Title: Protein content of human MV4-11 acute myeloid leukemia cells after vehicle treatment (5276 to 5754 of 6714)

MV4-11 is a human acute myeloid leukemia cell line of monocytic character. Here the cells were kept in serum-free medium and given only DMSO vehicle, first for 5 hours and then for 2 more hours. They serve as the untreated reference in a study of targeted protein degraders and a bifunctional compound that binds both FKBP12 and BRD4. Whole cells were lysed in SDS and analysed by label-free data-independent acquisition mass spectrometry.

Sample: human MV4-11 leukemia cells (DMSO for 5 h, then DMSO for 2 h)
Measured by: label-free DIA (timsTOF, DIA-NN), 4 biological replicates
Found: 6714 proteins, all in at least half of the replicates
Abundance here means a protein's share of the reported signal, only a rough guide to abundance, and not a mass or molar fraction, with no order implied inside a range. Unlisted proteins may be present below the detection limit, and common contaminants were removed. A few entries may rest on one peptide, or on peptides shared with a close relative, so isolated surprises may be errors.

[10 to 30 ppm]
Symbol,Protein
ABCA2,ATP-binding cassette sub-family A member 2
ABHD13,Protein ABHD13
ADARB1,Double-stranded RNA-specific editase 1
ADAT3,Probable inactive tRNA-specific adenosine deaminase-like protein 3
ADGRG6/ADGRG2,Adhesion G-protein coupled receptor G6
AK4,"Adenylate kinase 4, mitochondrial"
AKAP10,"A-kinase anchor protein 10, mitochondrial"
AKAP9,A-kinase anchor protein 9
AMPD3,AMP deaminase 3
AMZ2,Archaemetzincin-2
ANAPC10,Anaphase-promoting complex subunit 10
ANKRD28,Serine/threonine-protein phosphatase 6 regulatory ankyrin repeat subunit A
AP3M2,AP-3 complex subunit mu-2
AP4B1,AP-4 complex subunit beta-1
AP4M1,AP-4 complex subunit mu-1
APH1B,Gamma-secretase subunit APH-1B
ARFRP1,ADP-ribosylation factor-related protein 1
ARHGAP10,Rho GTPase-activating protein 10
ARID4B,AT-rich interactive domain-containing protein 4B
ARLN,Sarcoplasmic/endoplasmic reticulum calcium ATPase regulator ARLN
ARSA,Arylsulfatase A
ARSD,Arylsulfatase D
ASB3,Ankyrin repeat and SOCS box protein 3
ASB6,Ankyrin repeat and SOCS box protein 6
ASF1B,Histone chaperone ASF1B
ATAD5,ATPase family AAA domain-containing protein 5
ATF2,Cyclic AMP-dependent transcription factor ATF-2
ATR,Serine/threonine-protein kinase ATR
ATXN7L3B,Ataxin-7-like protein 3B
B3GNT2,"N-acetyllactosaminide beta-1,3-N-acetylglucosaminyltransferase 2"
B4GALT7,"Beta-1,4-galactosyltransferase 7"
BAG4,BAG family molecular chaperone regulator 4
BAP1,Ubiquitin carboxyl-terminal hydrolase BAP1
BAZ2B,Bromodomain adjacent to zinc finger domain protein 2B
BLOC1S4,Biogenesis of lysosome-related organelles complex 1 subunit 4
BLVRA,Biliverdin reductase A
BMI1,Polycomb complex protein BMI-1
BPHL,Serine hydrolase BPHL
BSDC1,BSD domain-containing protein 1
BST1,ADP-ribosyl cyclase/cyclic ADP-ribose hydrolase 2
C12orf57,Protein C10
C15orf39,Uncharacterized protein C15orf39
C19orf12,Protein C19orf12
C19orf47,Uncharacterized protein C19orf47
C7orf25,UPF0415 protein C7orf25
CABIN1,Calcineurin-binding protein cabin-1
CACTIN,Splicing factor Cactin
CACUL1,CDK2-associated and cullin domain-containing protein 1
CAMK1D,Calcium/calmodulin-dependent protein kinase type 1D
CAMKK2,Calcium/calmodulin-dependent protein kinase kinase 2
CAPN5,Calpain-5
CASP2,Caspase-2
CASP6,Caspase-6
CBFA2T3,Protein CBFA2T3
CBX8,Chromobox protein homolog 8
CCDC137,Coiled-coil domain-containing protein 137
CCDC88A,Girdin
CCNC,Cyclin-C
CCNL2,Cyclin-L2
CCNT2,Cyclin-T2
CCNYL1,Cyclin-Y-like protein 1
CCP110,Centriolar coiled-coil protein of 110 kDa
CDC20,Cell division cycle protein 20 homolog
CDK5RAP2,CDK5 regulatory subunit-associated protein 2
CDKN2C,Cyclin-dependent kinase 4 inhibitor C
CDS2,Phosphatidate cytidylyltransferase 2
CENPN,Centromere protein N
CEP128,Centrosomal protein of 128 kDa
CHLSN,Protein cholesin
CHMP2B,Charged multivesicular body protein 2b
CHMP5,Charged multivesicular body protein 5
CHPF,Chondroitin sulfate synthase 2
CIAO2B,Cytosolic iron-sulfur assembly component 2B
CIB1,Calcium and integrin-binding protein 1
CKAP2,Cytoskeleton-associated protein 2
CLCN5,H(+)/Cl(-) exchange transporter 5
CMPK2,"UMP-CMP kinase 2, mitochondrial"
CMTR2,Cap-specific mRNA (nucleoside-2'-O-)-methyltransferase 2
CNNM4,Metal transporter CNNM4
CNOT4,CCR4-NOT transcription complex subunit 4
COQ3,"Ubiquinone biosynthesis O-methyltransferase, mitochondrial"
COX14,Cytochrome c oxidase assembly protein COX14
CREBBP,CREB-binding protein
CRYL1,Lambda-crystallin homolog
CUEDC2,CUE domain-containing protein 2
CUL9,Cullin-9
CWC25,Pre-mRNA-splicing factor CWC25 homolog
CXCR4,C-X-C chemokine receptor type 4
DCAF11,DDB1- and CUL4-associated factor 11
DCP1A,mRNA-decapping enzyme 1A
DDHD2,Triacylglycerol hydrolase DDHD2
DDX59,Probable ATP-dependent RNA helicase DDX59
DENND1A,DENN domain-containing protein 1A
DESI1,Desumoylating isopeptidase 1
DFFA,DNA fragmentation factor subunit alpha
DGAT1,Diacylglycerol O-acyltransferase 1
DGUOK,"Deoxyguanosine kinase, mitochondrial"
DHRS11,Dehydrogenase/reductase SDR family member 11
DHX32,Putative pre-mRNA-splicing factor ATP-dependent RNA helicase DHX32
DHX34,Probable ATP-dependent RNA helicase DHX34
DHX57,Putative ATP-dependent RNA helicase DHX57
DICER1,Endoribonuclease Dicer
DLGAP5,Disks large-associated protein 5
DMXL1,DmX-like protein 1
DNA2,DNA replication ATP-dependent helicase/nuclease DNA2
DNAJA4,DnaJ homolog subfamily A member 4
DNAJB4,DnaJ homolog subfamily B member 4
DNLZ,DNL-type zinc finger protein
DPH5,Diphthine methyl ester synthase
DPP8,Dipeptidyl peptidase 8
DPY19L1,Protein C-mannosyl-transferase DPY19L1
DPYD,Dihydropyrimidine dehydrogenase [NADP(+)]
DROSHA,Ribonuclease 3
DSCC1,Sister chromatid cohesion protein DCC1
DTX3L,E3 ubiquitin-protein ligase DTX3L
E2F3,Transcription factor E2F3
EDEM1,ER degradation-enhancing alpha-mannosidase-like protein 1
EEF1AKMT2,EEF1A lysine methyltransferase 2
ELP4,Elongator complex protein 4
ENOSF1,Mitochondrial enolase superfamily member 1
ERICH1,Glutamate-rich protein 1
EXOSC7,Exosome complex component RRP42
F2RL3,Proteinase-activated receptor 4
FAM111A,Serine protease FAM111A
FAM118A,Protein FAM118A
FANCA,Fanconi anemia group A protein
FASTKD1,"FAST kinase domain-containing protein 1, mitochondrial"
FASTKD3,"FAST kinase domain-containing protein 3, mitochondrial"
FBRSL1,Fibrosin-1-like protein
FBXL8,F-box/LRR-repeat protein 8
FBXO3,F-box only protein 3
FBXO30,F-box only protein 30
FBXO45,F-box/SPRY domain-containing protein 1
FBXO9,F-box only protein 9
FERRY3,Ferry endosomal RAB5 effector complex subunit 3
FGD2,"FYVE, RhoGEF and PH domain-containing protein 2"
FGGY,FGGY carbohydrate kinase domain-containing protein
FHIP2B,FHF complex subunit HOOK-interacting protein 2B
FKBP7,Peptidyl-prolyl cis-trans isomerase FKBP7
FKBP9,Peptidyl-prolyl cis-trans isomerase FKBP9
FNDC3A,Fibronectin type-III domain-containing protein 3A
FNDC3B,Fibronectin type III domain-containing protein 3B
FUT11,GDP-fucose protein O-fucosyltransferase 4
FYB1,FYN-binding protein 1
GAS6,Growth arrest-specific protein 6
GDE1,Glycerophosphodiester phosphodiesterase 1
GGA3,ADP-ribosylation factor-binding protein GGA3
GGCX,Vitamin K-dependent gamma-carboxylase
GID4,Glucose-induced degradation protein 4 homolog
GIMAP1,GTPase IMAP family member 1
GINS2,DNA replication complex GINS protein PSF2
GPATCH8,G patch domain-containing protein 8
GPN1,GPN-loop GTPase 1
GPR107,Protein GPR107
GPSM1,G-protein-signaling modulator 1
GRAP/GRAPL,GRB2-related adapter protein
GRK6,G protein-coupled receptor kinase 6
GTPBP8,GTP-binding protein 8
GXYLT1,Glucoside xylosyltransferase 1
HACD4,Very-long-chain (3R)-3-hydroxyacyl-CoA dehydratase 4
HAGHL,Hydroxyacylglutathione hydrolase-like protein
HEMK2,Methyltransferase HEMK2
HERPUD2,Homocysteine-responsive endoplasmic reticulum-resident ubiquitin-like domain member 2 protein
HIGD1A,"HIG1 domain family member 1A, mitochondrial"
HK3,Hexokinase-3
HLA-E,"HLA class I histocompatibility antigen, alpha chain E"
HLTF,Helicase-like transcription factor
HPF1,Histone PARylation factor 1
HSCB,Iron-sulfur cluster co-chaperone protein HscB
HSP90AB4P,Putative heat shock protein HSP 90-beta 4
HYPK,Huntingtin-interacting protein K
ICMT,Protein-S-isoprenylcysteine O-methyltransferase
IFIH1,Interferon-induced helicase C domain-containing protein 1
IFIT2,Interferon-induced protein with tetratricopeptide repeats 2
IFT57,Intraflagellar transport protein 57 homolog
INO80C,INO80 complex subunit C
INPP5A,Inositol polyphosphate-5-phosphatase A
INTS15,Integrator complex subunit 15
IRF2,Interferon regulatory factor 2
IRF2BPL,Probable E3 ubiquitin-protein ligase IRF2BPL
IRF9,Interferon regulatory factor 9
ITFG1,T-cell immunomodulatory protein
ITGB1BP1,Integrin beta-1-binding protein 1
ITPRIP,"Inositol 1,4,5-trisphosphate receptor-interacting protein"
JAK2,Tyrosine-protein kinase JAK2
KANSL3,KAT8 regulatory NSL complex subunit 3
KCTD5,BTB/POZ domain-containing protein KCTD5
KDM5A,Lysine-specific demethylase 5A
KIF1B,Kinesin-like protein KIF1B
KIF20B,Kinesin-like protein KIF20B
KLC2,Kinesin light chain 2
LAGE3,EKC/KEOPS complex subunit LAGE3
LAPTM4A,Lysosomal-associated transmembrane protein 4A
LENG1,Leukocyte receptor cluster member 1
LGALS12,Galectin-12
LGR4,Leucine-rich repeat-containing G-protein coupled receptor 4
LIN7C,Protein lin-7 homolog C
LIN9,Protein lin-9 homolog
LRRC14,Leucine-rich repeat-containing protein 14
LZTR1,Leucine-zipper-like transcriptional regulator 1
MACO1,Macoilin
MALSU1,Mitochondrial assembly of ribosomal large subunit protein 1
MAN1B1,"Endoplasmic reticulum mannosyl-oligosaccharide 1,2-alpha-mannosidase"
MANEA,"Glycoprotein endo-alpha-1,2-mannosidase"
MAP3K4,Mitogen-activated protein kinase kinase kinase 4
MAP3K7,Mitogen-activated protein kinase kinase kinase 7
MAP4K1,Mitogen-activated protein kinase kinase kinase kinase 1
MAP4K2,Mitogen-activated protein kinase kinase kinase kinase 2
MAP4K5,Mitogen-activated protein kinase kinase kinase kinase 5
MAPK8,Mitogen-activated protein kinase 8
MAZ,Myc-associated zinc finger protein
MBD4,Methyl-CpG-binding domain protein 4
MEAK7,MTOR-associated protein MEAK7
MED11,Mediator of RNA polymerase II transcription subunit 11
MED6,Mediator of RNA polymerase II transcription subunit 6
MED9,Mediator of RNA polymerase II transcription subunit 9
METAP1D,"Methionine aminopeptidase 1D, mitochondrial"
METTL17,"Ribosome assembly protein METTL17, mitochondrial"
MFN1,Mitofusin-1
MFSD8,Major facilitator superfamily domain-containing protein 8
MGRN1,E3 ubiquitin-protein ligase MGRN1
MICAL2,[F-actin]-monooxygenase MICAL2
MICU2,"Calcium uptake protein 2, mitochondrial"
MIS12,Protein MIS12 homolog
MKLN1,Muskelin
MLF2,Myeloid leukemia factor 2
MNAT1,CDK-activating kinase assembly factor MAT1
MND1,Meiotic nuclear division protein 1 homolog
MON1B,Vacuolar fusion protein MON1 homolog B
MORF4L2,Mortality factor 4-like protein 2
MRPS14,Small ribosomal subunit protein uS14m
MSL3,MSL complex subunit 3
MT-ND5,NADH-ubiquinone oxidoreductase chain 5
MTERF4,"Transcription termination factor 4, mitochondrial"
MTFR1L,Mitochondrial fission regulator 1-like
MTIF3,"Translation initiation factor IF-3, mitochondrial"
MTMR3,"Phosphatidylinositol-3,5-bisphosphate 3-phosphatase MTMR3"
MYL3,Myosin light chain 3
MYO19,Unconventional myosin-XIX
NAF1,H/ACA ribonucleoprotein complex non-core subunit NAF1
NAV3,Neuron navigator 3
NCBP2AS2,Protein NCBP2AS2
NDFIP2,NEDD4 family-interacting protein 2
NECTIN1,Nectin-1
NEDD1,Protein NEDD1
NEK6,Serine/threonine-protein kinase Nek6
NF1,Neurofibromin
NFIC,Nuclear factor 1 C-type
NFKBIE,NF-kappa-B inhibitor epsilon
NHEJ1,Non-homologous end-joining factor 1
NISCH,Nischarin
NME4,"Nucleoside diphosphate kinase, mitochondrial"
NOA1,Nitric oxide-associated protein 1
NOL12,Nucleolar protein 12
NR2C2,Nuclear receptor subfamily 2 group C member 2
NRDE2,Nuclear exosome regulator NRDE2
NRP1,Neuropilin-1
NSL1,Kinetochore-associated protein NSL1 homolog
NSMCE2,E3 SUMO-protein ligase NSE2
NSRP1,Nuclear speckle splicing regulatory protein 1
NT5DC3,5'-nucleotidase domain-containing protein 3
NUBPL,Iron-sulfur cluster transfer protein NUBPL
NUDT7,Peroxisomal coenzyme A diphosphatase NUDT7
NUSAP1,Nucleolar and spindle-associated protein 1
NXT2,NTF2-related export protein 2
OCIAD2,OCIA domain-containing protein 2
ORC3,Origin recognition complex subunit 3
OSBPL2,Oxysterol-binding protein-related protein 2
OSGEPL1,"tRNA N6-adenosine threonylcarbamoyltransferase, mitochondrial"
PACS2,Phosphofurin acidic cluster sorting protein 2
PALD1,Paladin
PALS2,Protein PALS2
PANK1,Pantothenate kinase 1
PARP14,Protein mono-ADP-ribosyltransferase PARP14
PARP2,Poly [ADP-ribose] polymerase 2
PDSS1,All trans-polyprenyl-diphosphate synthase PDSS1
PDZD8,PDZ domain-containing protein 8
PFKFB2,"6-phosphofructo-2-kinase/fructose-2,6-bisphosphatase 2"
PHC3,Polyhomeotic-like protein 3
PHF23,PHD finger protein 23
PHKG2,"Phosphorylase b kinase gamma catalytic chain, liver/testis isoform"
PHLPP1,PH domain leucine-rich repeat-containing protein phosphatase 1
PIGO,"GPI ethanolamine phosphate transferase 3, catalytic subunit"
PIK3C2B,Phosphatidylinositol 4-phosphate 3-kinase C2 domain-containing subunit beta
PIP4P2,"Type 2 phosphatidylinositol 4,5-bisphosphate 4-phosphatase"
PIP5K1A,Phosphatidylinositol 4-phosphate 5-kinase type-1 alpha
PIPOX,Peroxisomal sarcosine oxidase
PITPNC1,Cytoplasmic phosphatidylinositol transfer protein 1
PKD2,Polycystin-2
PLCG1,"1-phosphatidylinositol 4,5-bisphosphate phosphodiesterase gamma-1"
PLD6,Mitochondrial cardiolipin hydrolase
PLEKHA7,Pleckstrin homology domain-containing family A member 7
PLPPR3,Phospholipid phosphatase-related protein type 3
PLXNA4,Plexin-A4
POFUT2,GDP-fucose protein O-fucosyltransferase 2
POLD4,DNA polymerase delta subunit 4
POLE2,DNA polymerase epsilon subunit 2
POLG2,DNA polymerase subunit gamma-2
POLR3D,DNA-directed RNA polymerase III subunit RPC4
POMK,Protein O-mannose kinase
POP7,Ribonuclease P protein subunit p20
PPP1R14B,Protein phosphatase 1 regulatory subunit 14B
PRADC1,Protease-associated domain-containing protein 1
PRDM10,PR domain zinc finger protein 10
PRMT6,Protein arginine N-methyltransferase 6
PRXL2B,Prostamide/prostaglandin F synthase
PSEN1,Presenilin-1
PTCD1,"Pentatricopeptide repeat-containing protein 1, mitochondrial"
PTGR2,Prostaglandin reductase 2
PTPN14,Tyrosine-protein phosphatase non-receptor type 14
PUS7L,Pseudouridylate synthase PUS7L
PWWP2B,PWWP domain-containing protein 2B
RAB28,Ras-related protein Rab-28
RAB44,Ras-related protein Rab-44
RAD51B,DNA repair protein RAD51 homolog 2
RASA2,Ras GTPase-activating protein 2
RASAL2,Ras GTPase-activating protein nGAP
RB1CC1,RB1-inducible coiled-coil protein 1
RBM23,Probable RNA-binding protein 23
RBMS1,"RNA-binding motif, single-stranded-interacting protein 1"
REEP3,Receptor expression-enhancing protein 3
REPIN1,DNA-binding protein REPIN1
REXO4,RNA exonuclease 4
RFXAP,Regulatory factor X-associated protein
RGPD4,RanBP2-like and GRIP domain-containing protein 4
RIC1,Guanine nucleotide exchange factor subunit RIC1
RIOK1,Serine/threonine-protein kinase RIO1
RIPK3,Receptor-interacting serine/threonine-protein kinase 3
RNF113A,E3 ubiquitin-protein ligase RNF113A
RNFT1,E3 ubiquitin-protein ligase RNFT1
ROGDI,Protein rogdi homolog
ROMO1,Reactive oxygen species modulator 1
RPAP2,Putative RNA polymerase II subunit B1 CTD phosphatase RPAP2
SAP30,Histone deacetylase complex subunit SAP30
SATB2,DNA-binding protein SATB2
SCML2,Sex comb on midleg-like protein 2
SCRN3,Secernin-3
SCYL3,Protein-associating with the carboxyl-terminal domain of ezrin
SDF4,45 kDa calcium-binding protein
SECISBP2L,Selenocysteine insertion sequence-binding protein 2-like
SENP7,Sentrin-specific protease 7
SETX,Probable helicase senataxin
SF3B4,Splicing factor 3B subunit 4
SFT2D3,Vesicle transport protein SFT2C
SIGIRR,Single Ig IL-1-related receptor
SIGLEC5,Sialic acid-binding Ig-like lectin 5
SIGLEC7,Sialic acid-binding Ig-like lectin 7
SIRPB1,Signal-regulatory protein beta-1
SKA1,SKA complex subunit 1
SLC12A2,Solute carrier family 12 member 2
SLC17A5,Sialin
SLC19A1,Reduced folate transporter
SLC22A15,Solute carrier family 22 member 15
SLC25A16,Solute carrier family 25 member 16
SLC25A35,Solute carrier family 25 member 35
SLC25A40,Mitochondrial glutathione transporter SLC25A40
SLC25A42,Mitochondrial coenzyme A transporter SLC25A42
SLC25A44,Solute carrier family 25 member 44
SLC25A52,Mitochondrial nicotinamide adenine dinucleotide transporter SLC25A52
SLC26A6,Solute carrier family 26 member 6
SLC2A6,"Solute carrier family 2, facilitated glucose transporter member 6"
SLC2A9,"Solute carrier family 2, facilitated glucose transporter member 9"
SLC30A5,Proton-coupled zinc antiporter SLC30A5
SLC35B1,Solute carrier family 35 member B1
SLC35B3,Adenosine 3'-phospho 5'-phosphosulfate transporter 2
SLC36A1,Proton-coupled amino acid transporter 1
SLU7,Pre-mRNA-splicing factor SLU7
SMAD5,Mothers against decapentaplegic homolog 5
SMC1B,Structural maintenance of chromosomes protein 1B
SMDT1,"Essential MCU regulator, mitochondrial"
SMG7,Nonsense-mediated mRNA decay factor SMG7
SMIM19,Small integral membrane protein 19
SMYD3,Histone-lysine N-methyltransferase SMYD3
SNUPN,Snurportin-1
SNX33,Sorting nexin-33
SOAT1,Sterol O-acyltransferase 1
SPHK2,Sphingosine kinase 2
SPIN4,Spindlin-4
SPINT2,Kunitz-type protease inhibitor 2
SPPL2A,Signal peptide peptidase-like 2A
SRF,Serum response factor
SRFBP1,Serum response factor-binding protein 1
ST6GALNAC4,"Alpha-N-acetyl-neuraminyl-2,3-beta-galactosyl-1,3-N-acetyl-galactosaminide alpha-2,6-sialyltransferase"
STBD1,Starch-binding domain-containing protein 1
STK11,Serine/threonine-protein kinase STK11
STK38,Serine/threonine-protein kinase 38
STN1,CST complex subunit STN1
STX10,Syntaxin-10
STX11,Syntaxin-11
SUN1,SUN domain-containing protein 1
SURF6,Surfeit locus protein 6
SUV39H2,Histone-lysine N-methyltransferase SUV39H2
TAB2,TGF-beta-activated kinase 1 and MAP3K7-binding protein 2
TAF1,Transcription initiation factor TFIID subunit 1
TAMM41,"Phosphatidate cytidylyltransferase, mitochondrial"
TBL1X,F-box-like/WD repeat-containing protein TBL1X
TBPL1,TATA box-binding protein-like 1
TCF20,Transcription factor 20
TCP11L1,T-complex protein 11-like protein 1
TDRKH,Tudor and KH domain-containing protein
TEAD3,Transcriptional enhancer factor TEF-5
TECPR2,Tectonin beta-propeller repeat-containing protein 2
TEFM,"Transcription elongation factor, mitochondrial"
TENT4B,Terminal nucleotidyltransferase 4B
TEP1,Telomerase protein component 1
TLE1,Transducin-like enhancer protein 1
TMEM101,Transmembrane protein 101
TMEM147,BOS complex subunit TMEM147
TMEM177,Transmembrane protein 177
TMEM219,Insulin-like growth factor-binding protein 3 receptor
TMEM245,Transmembrane protein 245
TMEM263,Transmembrane protein 263
TMEM39A,Transmembrane protein 39A
TMEM63A,Mechanosensitive cation channel TMEM63A
TNFRSF1A,Tumor necrosis factor receptor superfamily member 1A
TOPBP1,DNA topoisomerase 2-binding protein 1
TPST2,Protein-tyrosine sulfotransferase 2
TRAPPC2/TRAPPC2B,Trafficking protein particle complex subunit 2
TRIM14,Tripartite motif-containing protein 14
TRIM59,Tripartite motif-containing protein 59
TRIT1,tRNA dimethylallyltransferase
TRMT10A,tRNA methyltransferase 10 homolog A
TRMT2B,tRNA (uracil-5-)-methyltransferase homolog B
TRMU,Mitochondrial tRNA-specific 2-thiouridylase 1
TRNAU1AP,tRNA selenocysteine 1-associated protein 1
TTC13,Tetratricopeptide repeat protein 13
TTC21B,Tetratricopeptide repeat protein 21B
TTL,Tubulin--tyrosine ligase
TUBA8,Tubulin alpha-8 chain
TUBAL3,Tubulin alpha chain-like 3
TUBGCP5,Gamma-tubulin complex component 5
TXNDC15,Thioredoxin domain-containing protein 15
UBE2J2,Ubiquitin-conjugating enzyme E2 J2
UBE2T,Ubiquitin-conjugating enzyme E2 T
UBE2W,Ubiquitin-conjugating enzyme E2 W
UBE3B,Ubiquitin-protein ligase E3B
UBL3,Ubiquitin-like protein 3
UBN2,Ubinuclein-2
UBR1,E3 ubiquitin-protein ligase UBR1
UEVLD,Ubiquitin-conjugating enzyme E2 variant 3
UFSP2,Ufm1-specific protease 2
UNC119B,Protein unc-119 homolog B
UNK,RING finger protein unkempt homolog
UQCC5,Ubiquinol-cytochrome c reductase complex assembly factor 5
USP16,Ubiquitin carboxyl-terminal hydrolase 16
USP34,Ubiquitin carboxyl-terminal hydrolase 34
USP36,Ubiquitin carboxyl-terminal hydrolase 36
VPS13A,Intermembrane lipid transfer protein VPS13A
WDR37,WD repeat-containing protein 37
WDR47,WD repeat-containing protein 47
WEE1,Wee1-like protein kinase
XYLB,Xylulose kinase
XYLT1,Xylosyltransferase 1
YIPF6,Protein YIPF6
ZBED4,Zinc finger BED domain-containing protein 4
ZBTB11,Zinc finger and BTB domain-containing protein 11
ZBTB21,Zinc finger and BTB domain-containing protein 21
ZCCHC10,Zinc finger CCHC domain-containing protein 10
ZDHHC13,Palmitoyltransferase ZDHHC13
ZFYVE21,Zinc finger FYVE domain-containing protein 21
ZGPAT,Zinc finger CCCH-type with G patch domain-containing protein
ZNF100,Zinc finger protein 100
ZNF121,Zinc finger protein 121
ZNF146,Zinc finger protein OZF
ZNF148,Zinc finger protein 148
ZNF280C,Zinc finger protein 280C
ZNF292,Zinc finger protein 292
ZNF419,Zinc finger protein 419
ZNF48,Zinc finger protein 48
ZNF524,Zinc finger protein 524
ZNF627,Zinc finger protein 627
ZNF654,Zinc finger protein 654
ZNF66,Zinc finger protein 66
ZNF791,Zinc finger protein 791
ZNF800,Zinc finger protein 800
ZNF813,Zinc finger protein 813
ZNF865,Zinc finger protein 865
ZNHIT3,Zinc finger HIT domain-containing protein 3
ZYG11B,Protein zyg-11 homolog B